**GNPNAT1 (Glucosamine 6-phosphate N-acetyltransferase) in Sus scrofa**

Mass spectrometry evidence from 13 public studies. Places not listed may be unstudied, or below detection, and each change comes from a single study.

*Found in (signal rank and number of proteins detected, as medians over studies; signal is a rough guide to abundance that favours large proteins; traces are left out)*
- pancreas — no. 1100 of 6500 (2 studies, 600 to 1600)
- distal colon — no. 900 of 3200 (1 study)
- liver — no. 1000 of 3700 (2 studies, 910 to 1200)
- stomach pylorus — no. 1000 of 3000 (1 study)
- fermented sausage (Sus scrofa with Lactococcus lactis) — no. 980 of 1900 (1 study)
- endometrium — no. 3100 of 5100 (1 study)
- pancreatic ductal organoids — no. 4100 of 8300 (1 study)
- lung — no. 4000 of 6100 (1 study)
- pituitary gland — no. 4300 of 6400 (1 study)
- anterior pituitary cells — no. 4300 of 6400 (1 study)

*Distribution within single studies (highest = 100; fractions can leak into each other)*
- distal colon 100, proximal colon 72, jejunum 49

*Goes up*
- 6 months vs 0 months old, small-body Lijiang pigs, in longissimus dorsi muscle of small-body Lijiang pigs: 2.1x (n=3)

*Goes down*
- 240 days vs 60 days of age, in backfat of Ningxiang barrow pigs: 1.5x (n=3)
- 360 days vs 60 days of age, in backfat of Ningxiang barrow pigs: 1.6x (n=3)